Glycine max Cu/Zn-superoxide dismutase copper chaperone (CCS)

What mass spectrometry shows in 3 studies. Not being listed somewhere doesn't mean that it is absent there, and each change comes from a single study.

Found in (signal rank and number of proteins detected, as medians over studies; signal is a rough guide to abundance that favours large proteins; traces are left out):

- seed | #910 of 3500 (1 study)
- root | #1300 of 5500 (1 study)
- alternative protein food | #2100 of 4300 (1 study)